## TG 17:0_18:3_18:3

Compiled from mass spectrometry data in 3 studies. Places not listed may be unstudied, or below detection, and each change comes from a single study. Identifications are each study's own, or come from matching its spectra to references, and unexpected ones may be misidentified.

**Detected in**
- bulb (Allium sativum)  1 study
- aerial parts (Arabidopsis thaliana)  1 study
- skeletal muscle (Danio rerio)  1 study
- fruit (Fragaria x ananassa)  1 study
- aerial parts (Oryza sativa)  1 study
- fruit (Solanum lycopersicum)  1 study
- aerial parts (Solanum melongena)  1 study